Schizosaccharomyces pombe SPAC1039.06 D-serine dehydratase

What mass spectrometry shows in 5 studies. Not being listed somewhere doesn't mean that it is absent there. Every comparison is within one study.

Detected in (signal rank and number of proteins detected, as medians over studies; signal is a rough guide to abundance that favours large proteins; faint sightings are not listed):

* cultured cells — #670 of 2400 (3 studies, 560 to 980)

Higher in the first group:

* phosphate-free medium for 4 h vs before starvation — Schizosaccharomyces pombe whole-cell lysates — 3×
* phosphate-free medium for 8 h vs before starvation — Schizosaccharomyces pombe whole-cell lysates — 3.3×
* phosphate-free medium for 12 h vs before starvation — Schizosaccharomyces pombe whole-cell lysates — 3.4×
* phosphate-free medium for 24 h vs before starvation — Schizosaccharomyces pombe whole-cell lysates — 3.1×
* phosphate starvation for 12 h vs phosphate-replete medium — culture medium of Schizosaccharomyces pombe cells grown in defined synthetic medium for 12 h — 8.4× (n=3)